Gut metabolites of gnotobiotic mice carrying a 13-member human synthetic microbiota, negative ion mode

Germ-free female C57BL/6 mice were colonized with a defined community of 13 human gut bacteria. This community is a 14-member synthetic microbiota with the mucin-degrading bacterium Akkermansia muciniphila left out. These mice were not immunized for experimental autoimmune encephalomyelitis (EAE), and their gut samples were profiled by liquid chromatography–mass spectrometry, detecting anions.

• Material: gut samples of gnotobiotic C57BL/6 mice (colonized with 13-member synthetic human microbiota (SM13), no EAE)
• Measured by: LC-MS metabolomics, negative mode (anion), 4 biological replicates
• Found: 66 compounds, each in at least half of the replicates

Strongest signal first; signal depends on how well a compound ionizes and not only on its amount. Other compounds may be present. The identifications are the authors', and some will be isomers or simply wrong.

• Succinic acid
• Propionic acid
• Butyric acid
• 3-Hydroxybutyric acid
• NAD+
• 3-Hydroxy-3-methylglutaric acid
• Malic acid
• Nicotinic acid
• Lactic acid
• Malonic acid
• Threonic acid
• Glycolic acid
• Sinapic acid
• Ferulic acid
• Taurocholic acid
• Shikimic acid
• N-Acetylaspartic acid
• Glutaric acid
• N-Acetylglutamic acid
• Allantoic acid
• 2-Hydroxypentanoic acid
• N-Formylmethionine
• Citramalic acid
• Fumaric acid
• 2-Hydroxyglutaric acid
• Pantothenic acid
• UDP-N-acetylglucosamine
• 4-Hydroxybenzoic acid
• Valeric acid
• UDP-glucose
• Syringic acid
• 2-Hydroxybutyric acid
• 2-Isopropylmalic acid
• Azelaic acid
• UMP
• Deamido-NAD+
• 2-Hydroxy-4-methylpentanoic acid
• Isovaleric acid
• AMP
• N-Acetylleucine
• Glucose 6-phosphate
• Carbamoylaspartic acid
• FAD
• Cholic acid
• 2-Deoxyglucose 6-phosphate
• Cysteic acid
• Pimelic acid
• Methyl sulfate
• ADP-ribose
• 5-Oxoproline
• N-Acetylglucosamine 6-phosphate
• N-Acetylglucosamine 1-phosphate
• UDP-glucuronic acid
• 4-Pyridoxic acid
• Citraconic acid
• Xanthurenic acid
• N-Acetylphenylalanine
• 4-Acetylbutyric acid
• CMP
• N-Formylaspartic acid
• dTMP
• GDP-mannose
• Nonanoic acid
• CMP-N-acetylneuraminic acid
• dAMP
• Dodecanedioic acid

Succinic acid dominates the list, followed by the bacterial fermentation products propionic and butyric acid. This fits a gut colonized by anaerobes that make short-chain fatty acids. Plant phenolic acids such as ferulic, sinapic and syringic acid most likely come from the chow.